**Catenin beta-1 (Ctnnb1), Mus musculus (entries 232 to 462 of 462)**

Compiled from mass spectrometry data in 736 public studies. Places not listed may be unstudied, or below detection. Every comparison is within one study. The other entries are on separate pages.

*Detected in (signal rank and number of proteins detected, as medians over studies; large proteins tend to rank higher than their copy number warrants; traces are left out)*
  fetal liver HSPCs — #1600 of 3800 (1 study)
  Pfa1 cells — #1700 of 4100 (1 study)
  blood basophils — #1700 of 3700 (1 study)
  microglia — #2000 of 5500 (6 studies, 970 to 4500)
  aorta — #1800 of 4400 (3 studies, 1600 to 2300)
  neural progenitor cells — #1400 of 2400 (3 studies, 180 to 1400)
  lung neutrophils — #1800 of 3800 (1 study)
  cardiac endothelial cells — #1300 of 2100 (1 study)
  skeletal muscle — #1900 of 4200 (6 studies, 1500 to 2400)
  spleen — #2500 of 7000 (10 studies, middle half 1500 to 2900)
  muscle — #1700 of 3500 (1 study)
  gonadal adipose tissue — #2400 of 6400 (1 study)
  liver-recruited macrophages — #2000 of 4600 (1 study)
  ear dermis — #1300 of 2000 (1 study)
  neuroblastoma tumor — #2700 of 8200 (2 studies, 2000 to 3500)
  superior mesenteric artery — #1500 of 2400 (1 study)
  aortic root — #1600 of 2400 (1 study)
  midbrain — #2400 of 5100 (1 study)
  bone marrow-derived dendritic cells — #1900 of 3200 (1 study)
  cultured microglia — #3000 of 7000 (1 study)
  subcutaneous white adipose tissue — #2700 of 5900 (2 studies, 2400 to 3100)
  soleus muscle — #2500 of 4500 (4 studies, 1700 to 2800)
  muscle-tendon junction — #2200 of 3400 (1 study)
  bone marrow-derived macrophages — #3400 of 7200 (2 studies, 2700 to 4100)
  forebrain excitatory neurons — #2800 of 4700 (1 study)
  inhibitory forebrain neurons — #2500 of 3800 (1 study)
  round spermatids — #3500 of 7000 (1 study)
  alveolar macrophages — #2800 of 4000 (1 study)
  quadriceps muscle — #2900 of 4200 (2 studies, 2100 to 3700)
  gastrocnemius muscle — #3100 of 4700 (2 studies, 2700 to 3400)
  LLC cells — #3500 of 5500 (1 study)
  bone marrow — #4400 of 7600 (2 studies, 4200 to 4500)
  spinal cord macrophages — #5200 of 8400 (1 study)
  lymph node T cells — #4900 of 7000 (1 study)

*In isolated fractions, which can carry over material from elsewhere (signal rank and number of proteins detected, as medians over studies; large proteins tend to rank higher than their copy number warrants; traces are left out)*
  dermal microvascular endothelial cells, extracellular vesicles — #41 of 3300 (1 study)
  4T1 cells, small extracellular vesicles — #96 of 3300 (2 studies, 50 to 140)
  TKE2 cells, extracellular vesicles — #59 of 1200 (1 study)
  brain, membranes — #120 of 3900 (3 studies, 86 to 700)
  4T1 cells, microvesicles — #44 of 460 (1 study)
  hippocampus, synaptic membranes — #120 of 2900 (1 study)
  spinal cord, insoluble fraction — #140 of 3800 (1 study)
  4T1 cells, extracellular vesicles — #75 of 1100 (1 study)
  hippocampus, FACS-sorted mossy fiber synaptosomes — #110 of 2400 (1 study)
  intestinal organoids, mitochondria — #150 of 2700 (1 study)
  prefrontal cortex, synaptic membranes — #160 of 3100 (1 study)
  forebrain, integral membranes — #130 of 1900 (1 study)
  embryonic fibroblasts, membranes — #180 of 3700 (1 study)
  lens, membranes — #59 of 330 (1 study)
  cerebral cortex, synaptic fraction — #130 of 1700 (1 study)
  brain, synaptic vesicles — #190 of 3100 (1 study)
  cerebral cortex, synaptoneurosomes — #260 of 5500 (2 studies, 240 to 280)
  retina, membranes — #240 of 4200 (1 study)
  intestine, integral membranes — #160 of 1900 (1 study)
  pancreas, soluble fraction — #240 of 4000 (1 study)
  lung, integral membranes — #180 of 2200 (1 study)
  frontal cortex, synaptosomes — #210 of 3000 (1 study)
  lens, cytoskeleton — #55 of 200 (1 study)
  liver, extracellular matrix — #220 of 2800 (1 study)
  striatum, synaptosomes — #270 of 4300 (2 studies, 200 to 340)
  4T1 cells, big extracellular vesicles — #100 of 620 (1 study)
  GT1-7 cells, mitochondria — #250 of 3400 (1 study)
  embryonic fibroblasts, cell surface — #100 of 570 (1 study)
  neocortex, polysomes — #190 of 2000 (1 study)
  HCA1 hepatocellular carcinoma cells, extracellular vesicles — #100 of 560 (1 study)
  cerebral cortex, synaptic membranes — #150 of 1100 (1 study)
  epiblast stem cells, chromatin — #280 of 4000 (1 study)
  cerebral cortex, synaptosomes — #370 of 6400 (2 studies, 180 to 560)
  embryonic stem cells, mitotic chromosomes — #260 of 3100 (1 study)
  small intestinal epithelial cells, membranes — #370 of 6400 (1 study)
  brain, extracellular vesicles — #220 of 2100 (3 studies, 93 to 1100)
  kidney, integral membranes — #200 of 1700 (1 study)
  pluripotent stem cells, chromatin — #360 of 5600 (1 study)
  GT1-7 cells, light organelle pellet — #300 of 3500 (1 study)
  striatum, synaptic membranes — #270 of 2700 (2 studies, 240 to 310)
  urinary bladder, integral membranes — #240 of 1800 (1 study)
  heart, membranes — #390 of 4900 (1 study)
  primary myoblasts, cytoplasm — #340 of 3800 (1 study)
  neocortex, 80S ribosomes — #260 of 2200 (1 study)
  embryonic stem cells, nuclear extract — #350 of 3800 (1 study)
  lung, nuclear extract — #490 of 7400 (1 study)
  iKras PDAC cells, OOPS organic phase — #300 of 2600 (1 study)
  pancreatic cancer cells, cell surface — #140 of 590 (1 study)
  brain, synaptoneurosomes — #390 of 4300 (1 study)
  brain microvessels, microvascular fragments — #560 of 9100 (1 study)
  hippocampus, synaptosomes — #380 of 3900 (6 studies, 170 to 560)
  synaptosomes — #290 of 2300 (2 studies, 280 to 310)
  B16-F1R2 cells, extracellular vesicles — #240 of 1500 (1 study)
  cortical neuron neurites, neurites — #430 of 4500 (1 study)
  cerebellum, synaptic membranes — #390 of 3000 (1 study)
  B16-F1 cells, extracellular vesicles — #280 of 1500 (1 study)
  striatum synaptosomes, synaptosomes — #390 of 2500 (1 study)
  B16-F10 cells, extracellular vesicles — #310 of 1500 (1 study)
  brain, mitochondria — #410 of 2700 (2 studies, 410 to 420)
  lung, soluble fraction — #350 of 1900 (1 study)
  iKras PDAC cells, RNA-bound proteins (OOPS interface) — #390 of 2200 (1 study)
  pancreatic cancer cells, culture medium — #440 of 2800 (1 study)
  lung, insoluble fraction — #390 of 2000 (1 study)
  brain, synaptosomes — #390 of 1800 (1 study)
  brain endothelial cells, extracellular vesicles — #660 of 4900 (1 study)
  hippocampus, P2 membrane fraction — #510 of 2900 (1 study)
  brain, myelin — #400 of 1600 (1 study)
  early differentiated embryonic stem cells, chromatin — #660 of 4200 (1 study)
  8661 pancreatic cancer cells, culture medium — #540 of 2600 (1 study)
  liver, nuclear extract — #850 of 6500 (1 study)
  cortical neuron soma, soma — #820 of 5800 (1 study)
  kidney, extracted fraction — #520 of 2300 (1 study)
  retina outer nuclear layer, outer nuclear layer — #610 of 3200 (1 study)
  hepatic stellate cells, membranes — #690 of 3900 (1 study)
  lung, extracellular vesicles — #620 of 2600 (1 study)
  9091 pancreatic cancer cells, culture medium — #640 of 2700 (1 study)
  spleen, integral membranes — #580 of 2200 (1 study)
  bone marrow-derived dendritic cells, phagosomes — #590 of 2300 (1 study)
  cortical neurons, membranes — #560 of 1900 (1 study)
  inferior colliculus, synaptosome-enriched P2 fraction — #890 of 4700 (1 study)
  heart, decellularized extracellular matrix — #670 of 2600 (1 study)
  stem cells, chromatin — #880 of 4600 (1 study)
  SCLC cells, extracellular vesicles — #630 of 2300 (1 study)
  astrocytes, culture medium — #780 of 3400 (1 study)
  brain endothelial cells, culture medium — #600 of 2000 (1 study)
  kidney, nuclear extract — #1300 of 7200 (1 study)
  cerebral cortex, cytosol — #1400 of 8200 (1 study)
  embryonic stem cells, nucleus — #1200 of 5400 (2 studies, 1100 to 1200)
  liver, cytoplasm — #1300 of 6600 (1 study)
  C2C12 cells, cytoplasm — #1300 of 6900 (1 study)
  brown adipose tissue, mitochondria — #1100 of 4300 (1 study)
  bone marrow, membranes — #1600 of 8900 (1 study)
  gonadal white adipocytes, culture medium — #1500 of 6900 (1 study)
  embryonic stem cells, chromatin — #1400 of 5700 (2 studies, 820 to 2000)
  small intestinal epithelial cells, cytosol — #1300 of 4900 (1 study)
  hippocampus, cytosol — #1900 of 7800 (1 study)

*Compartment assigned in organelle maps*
  plasma membrane — cortical neurons, kidney, liver, E14TG2a cells

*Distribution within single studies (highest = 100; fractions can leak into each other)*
  blastocyst 100, 1-cell embryo 20, morula 19, 4-cell embryo 12, down to 8-cell embryo 9
  glomerular endothelial cells 100, mesangial cells 31, podocytes 23
  intestinal villus 100, intestinal crypt (Paneth cell-enriched) 79, intestinal smooth muscle 34
  lung 100, kidney 15
  blastocyst 100, late 1-cell embryo 83, MII oocytes 63, morula 55, down to 8-cell embryo 47
  cultured microglia 100, microglia 31, BV-2 cells 3
  brain 100, large intestine 96, lung 86, heart 81, down to bone marrow 9
  paw skin 100, sciatic nerve 22, dorsal root ganglion 14, dorsal spinal cord 13
  fractions of neural stem cells: nucleus 100, whole 42, cytosol 25
  fractions of 4T1 cells: small extracellular vesicles 100, motile vesicles 76, large extracellular vesicles 57, blebbisomes 42, down to 2800 g pellet 36

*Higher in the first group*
  blastocysts from C57BL/6J female x PWK/PhJ male mice, cultured in vitro from 8-cell embryos vs full-grown oocytes of C57BL/6J female mice | blastocyst vs full-grown oocyte | 3.3-fold (n=2)
  single pre-implantation mouse embryos | FOXO inhibitor vs none, both with L-carnitine under mTOR inhibitor for 2 days | 1.6-fold (n=4)
  single pre-implantation mouse embryos | FOXO inhibitor vs none, both with L-carnitine under mTOR inhibitor for 5 days | 1.6-fold (n=5)
  cytoplasmic fraction of bone marrow cells from INR leukemic mice co-cultured with bone marrow endothelial cells | Compound 27 Elovl1 inhibitor (5 days) vs vehicle | 1.9-fold (n=3)
  membrane fraction of bone marrow cells from INR leukemic mice co-cultured with bone marrow endothelial cells | Compound 27 Elovl1 inhibitor (7 days) vs vehicle | 2-fold (n=3)
  C2C12 mouse myoblast cell lysates | Igf2 GGCT motif deletion vs wild type | 1.9-fold
  mouse CD8 T cells activated and expanded in culture for 8 days | SGC-0946 vs DMSO | 2-fold (n=4)
  cultured early preimplantation embryos of mice | untreated culture for 12 h vs 0 h | 2.1-fold (n=2)
  chromatin purified by SPACE from 46C mouse embryonic stem cells | 2i + LIF medium vs serum + LIF medium | 2.7-fold (n=2)
  46C mouse embryonic stem cells | 2i + LIF medium vs serum + LIF medium | 1.5-fold (n=2)
  mouse EPP2 pancreatic cancer cells with doxycycline-induced Cas9 | Elp3 knockout vs control, both with 50 nM rapamycin | 1.9-fold (n=5)
  mouse embryonic stem cell-derived gastruloids | 72 h vs 0 h | 1.7-fold (n=3)
  mouse embryonic stem cell-derived gastruloids | 96 h vs 0 h | 1.6-fold (n=3)
  heart tissue of mice | Barth syndrome model vs wild type, both given solvent | 3.7-fold (n=3)
  extracted fraction of kidneys from mice | Pkd1nl/nl vs wild type | 2.1-fold (n=4)
  liver of LAP-tTA/tetO-MYC mice | MYC-driven hepatocellular carcinoma (MYC on) vs normal liver (MYC off) | 1.8-fold (n=9)
  cultured primary mouse mast cells | IgE, IL-4 and IL-33 vs untreated | 1.8-fold (n=4)
  oocyte-like cells (mini-oocytes) induced in culture from mouse embryonic stem cells vs fully grown oocytes collected from ovaries of mice | 4F mini-oocytes (day 21) vs in vivo fully grown oocytes | 2.5-fold (n=3)
  oocyte-like cells (mini-oocytes) induced in culture from mouse embryonic stem cells vs fully grown oocytes collected from ovaries of mice | 8F mini-oocytes (day 21) vs in vivo fully grown oocytes | 1.9-fold (n=3)
  mouse prostate cancer MPC3 cells | RNF185 shRNA knockdown vs empty pLKO vector control | quantified only in RNF185 knockdown (n=3)
  RAW264.7-Dox-Cas9 mouse macrophage cells with Cas9 induced by doxycycline | Psmb7 knockout vs ROSA control knockout, untreated | 3.5-fold (n=3)
  RAW264.7-Dox-Cas9 mouse macrophage cells with Cas9 induced by doxycycline | Psmb7 knockout vs ROSA control knockout, both stimulated with LPS | 2.4-fold (n=3)
  murine T cells | hypoxia vs normoxia, wild type | 4.1-fold (n=4)

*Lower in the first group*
  conditioned medium of lethally irradiated mouse 3T3-J2 fibroblast feeder cells | low-quality vs standard-quality feeder layer, medium at 16 h | 4.7-fold (n=3)
  cerebellum of adult mice | insulin glargine vs vehicle, in Atm knockout | 1.7-fold (n=3)
  decellularized extracellular matrix of colon from mice | DSS colitis day 80 vs healthy | 1.7-fold (n=5)
  cultured early preimplantation embryos of mice | cycloheximide (9 h) vs untreated (9 h) | 2-fold (n=2)
  cultured early preimplantation embryos of mice | cycloheximide (12 h) vs untreated (12 h) | 2.3-fold (n=2)
  mouse embryonic stem cells (E14TG2a) differentiated towards epiblast-like cells | 6 h of epiblast-like cell induction vs untreated | 1.5-fold (n=4)
  epididymal visceral white adipose tissue of mice | 4 weeks high-fat diet then 4 weeks chow vs 8 weeks regular chow | 4.1-fold (n=5)
  cranial motor neurons induced from mouse embryonic stem cells | cyclopiazonic acid (36 h) vs untreated | 1.6-fold (n=2)
  medium conditioned for 24 h by gonadal white adipose tissue adipocytes from high-fat-diet-fed mice | medium from Atg7 knockout adipocytes vs medium from wild type adipocytes, both on high-fat diet | 3.4-fold (n=4)
  organotypic hippocampal slice cultures from C57BL/6 mouse pups | Sindbis-eGFP vector (72 h) vs PBS injection | 1.6-fold (n=6)
  mouse HL-1 cardiomyocyte cells | hypoxia (10% O2) 48 h vs normoxia | 1.8-fold (n=3)
  mouse oocytes and preimplantation embryos | late 2-cell embryo vs late 1-cell embryo | 1.7-fold (n=3)
  ultrapure mitochondria isolated from liver of adult male C57BL/6N mice on a chow diet | IMT vs vehicle, both on a chow diet | 1.7-fold (n=3)
  mouse NIH-3T3 fibroblasts | valinomycin vs vehicle | quantified only in DMSO control (n=3)
  tears of adult female mice | corneal abrasion (18 h) vs basal, in Pax6+/+ mice | 2-fold (n=5)

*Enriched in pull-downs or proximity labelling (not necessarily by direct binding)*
  streptavidin pull-downs of biotinylated proteins from isolated cortical blood vessels of adult mice with astrocyte-specific AAV expression | astrocyte TurboID endfoot pull-down vs tdTomato control pull-down, both PBS-injected | 3-fold (n=3)
  streptavidin pull-downs of biotinylated proteins from isolated cortical blood vessels of adult mice with astrocyte-specific AAV expression | astrocyte TurboID endfoot pull-down vs tdTomato control pull-down, both LPS-injected | 3.3-fold (n=3)
  BCR-ABL1 transformed mouse pre-B leukemia cells expressing Ikzf1 and Ikzf3 (non-targeting control CRISPR), anti-beta-catenin pull-downs vs BCR-ABL1 transformed mouse pre-B leukemia cells expressing Ikzf1 and Ikzf3 (non-targeting control CRISPR), anti-IgG control pull-downs | anti-beta-catenin pull-down vs IgG control pull-down, in wild-type cells | quantified only in WT beta-catenin IP (n=3)
  BCR-ABL1 transformed mouse pre-B leukemia cells with Ikzf1 and Ikzf3 dual CRISPR knockout, anti-beta-catenin pull-downs vs BCR-ABL1 transformed mouse pre-B leukemia cells with Ikzf1 and Ikzf3 dual CRISPR knockout, anti-IgG control pull-downs | anti-beta-catenin pull-down vs IgG control pull-down, in Ikzf1/Ikzf3 knockout cells | quantified only in KO beta-catenin IP (n=3)
  immunoprecipitates from BCR-ABL1-transformed mouse pre-B leukemia cells with inducible beta-catenin stabilization | anti-beta-catenin pull-down vs control IgG | quantified only in beta-catenin IP (n=3)
  pull-downs with anti-gephyrin or control binders from cortex and hippocampus lysates of adult C57BL/6J mice vs pull-downs with control IgG from cortex and hippocampus lysates of adult C57BL/6J mice | anti-gephyrin antibody 3B11 pull-down vs control IgG pull-down | quantified only in 3B11 antibody (n=3, technical repeats)
  pull-downs with anti-gephyrin or control binders from cortex and hippocampus lysates of adult C57BL/6J mice | anti-gephyrin DARPin-hFc 27G2 pull-down vs control DARPin E3_5-hFc pull-down | quantified only in DARPin 27G2 (n=3, technical repeats)
  immunoprecipitates from brain hemispheres of newborn (P0) mice | anti-MYT1L pull-down vs IgG control, in wild-type mice | 14-fold (n=3)
  immunoprecipitates from brain hemispheres of newborn (P0) mice | anti-MYT1L pull-down vs IgG control, in heterozygous Myt1l mutant mice | 5.4-fold (n=3)
  immunoprecipitates from brain hemispheres of newborn (P0) mice | anti-MYT1L pull-down vs IgG control, in homozygous Myt1l mutant mice | 8.4-fold (n=3)
  anti-14-3-3θ pull-downs from cortex of 3-month-old mice vs rabbit IgG control pull-downs from cortex of 3-month-old mice | anti-14-3-3θ pull-down vs rabbit IgG pull-down in Cre control mice | 8.3-fold (n=12)
  co-immunoprecipitates from cultured mouse hippocampal neurons (DIV 20) | alpha-adducin pull-down vs control IgG | quantified only in adducin bait (n=2)
  streptavidin pull-downs from mouse gastruloids expressing a p300 proximity-labelling fusion | biotin-labelled p300 proximity pull-down vs no-biotin control | 2.8-fold (n=3)
  anti-GR chromatin pull-downs from liver of mice on a low-fat diet vs anti-IgG chromatin pull-downs from liver of mice on a low-fat diet | GR ChIP vs IgG ChIP, low-fat diet | 21-fold (n=3)
  anti-GR chromatin pull-downs from liver of mice on a high-fat diet vs anti-IgG chromatin pull-downs from liver of mice on a high-fat diet | GR ChIP vs IgG ChIP, high-fat diet | 24-fold (n=3)
  anti-FLAG pull-downs from conditionally immortalized mouse podocytes (hsMPs) expressing 3XFLAG-tagged protein | 3XFLAG-YAP pull-down vs 3XFLAG-Ruby pull-down | quantified only in YAP bait (n=5)
  anti-FLAG pull-downs from conditionally immortalized mouse podocytes (hsMPs) expressing 3XFLAG-tagged protein | 3XFLAG-TAZ pull-down vs 3XFLAG-Ruby pull-down | quantified only in TAZ bait (n=5)
  Cplx4 peptide affinity purifications from detergent extracts of adult mouse retina | wild-type Cplx4 peptide pull-down vs SNARE-binding-deficient mutant Cplx4 peptide pull-down | 2-fold (n=6, technical repeats)
  pull-downs with biotinylated peptides from sciatic nerve axoplasm of mice | R3 peptide pull-down vs A3 control peptide pull-down | 14-fold (n=3)

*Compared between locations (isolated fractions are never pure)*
  Mus musculus 4T1 cells | big EVs vs small EVs | 1.8-fold lower (n=3)
  Mus musculus | isolated brain endothelial cells vs full brain tissue | 1.6-fold higher (n=4)
  Mus musculus synaptic membranes | cerebellum vs hippocampus, males | 2.3-fold lower (n=4)
  Mus musculus | GFP-positive interneurons vs GFP-negative cells, both from sham mice | 2-fold lower (n=6)
  Mus musculus | cTECs vs mTECs | 1.3-fold higher (n=3)
  FACS-sorted cells from mouse embryonic stem cell-derived gastruloids | RFP-positive vs reporter-negative cells | 1.6-fold higher (n=3)
  laser-capture microdissected regions of mouse small intestine | crypt region (Paneth cell-enriched) vs smooth muscle | 2.2-fold higher (n=3)
  Mus musculus | kidney vs brain | 1.5-fold lower (n=2)
  Mus musculus nuclear extract | kidney vs liver, ZT4 | 1.5-fold lower (n=3)
  Mus musculus | liver vs brain | 1.3-fold lower (n=2)
  Mus musculus | lung vs kidney | 5.9-fold higher (n=3)
  Mus musculus membranes | lung vs liver | 2.1-fold higher (n=3)
  Mus musculus nuclear extract | lung vs liver, ZT10 | 2.3-fold higher (n=3)
  Mus musculus | mesangial cells vs endothelial cells | 3.1-fold lower (n=5)
  mouse neural stem cells | nucleus vs whole cell input | 2.3-fold higher (n=4)
  mouse neural stem cells | nucleus vs cytosol | 3.6-fold higher (n=4)
  Mus musculus | podocytes vs endothelial cells | 3.7-fold lower (n=5)
  Mus musculus | outer nuclear layer vs photoreceptor segments, in control mice | 4.7-fold higher (n=6)
  Mus musculus | epithelial cell-enriched fraction vs whole jejunum tissue | 1.8-fold higher (n=9)

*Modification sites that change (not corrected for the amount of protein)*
  S191 phosphorylation (Q02248): mouse embryonic stem cells (E14TG2a) differentiated towards epiblast-like cells | 72 h of epiblast-like cell induction vs untreated | 7.7-fold higher (n=4)
  S552 phosphorylation (Q02248): mouse 3T3-L1 adipocytes differentiated in culture | chronic insulin vs untreated, both insulin-stimulated | 1.8-fold lower (n=4)
  S552 phosphorylation (Q02248): left ventricle tissue of adult mice | enalapril and metoprolol vs saline, in sham-operated mice | 2.2-fold lower (n=6)
  S552 phosphorylation (Q02248): liver of mice | long-acting glucagon analogue vs vehicle, chow diet | 1.9-fold higher (n=4)
  S552 phosphorylation (Q02248): quiescent primary lung fibroblasts from mice, grown to confluence in culture | 450 mOsm/l medium vs 350 mOsm/l control, both at 37 °C | 1.7-fold higher (n=2)
  S552 phosphorylation (Q02248): mouse NMuMG mammary epithelial cells stably expressing the indicated construct | Fgfr2 lacking exon 18 fused to Bicc1 vs full-length Fgfr2 fused to Bicc1 | 1.5-fold lower (n=3)
  S552 phosphorylation (Q02248): isolated pancreatic islets of mice | norepinephrine (30 min) vs untreated | 1.4-fold lower (n=3)
  S675 phosphorylation (Q02248): 3T3-L1 adipocytes differentiated in culture from fibroblasts | insulin stimulation vs no insulin, both untreated | 1.7-fold lower (n=4)
  S675 phosphorylation (Q02248): mouse 3T3-L1 adipocytes differentiated in culture | TNF vs untreated, both insulin-stimulated | 3.3-fold higher (n=4)
  S675 phosphorylation (Q02248): mouse NIH3T3 cell clones stably expressing human Erk1 | BVD-523 vs no inhibitor, Erk1 R84S, day 3 | 9.7-fold lower (n=3)
  T551 phosphorylation (Q02248): isolated pancreatic islets of mice | norepinephrine (30 min) vs untreated | 1.4-fold lower (n=3)
  Y30 phosphotyrosine (Q02248): mouse NMuMG mammary epithelial cells stably expressing the indicated construct | Fgfr2 lacking exon 18 vs full-length Fgfr2 | 1.9-fold higher (n=3)
  Y489 phosphotyrosine (Q02248): mouse NMuMG mammary epithelial cells stably expressing the indicated construct | Fgfr2 lacking exon 18 vs full-length Fgfr2 | 3-fold lower (n=3)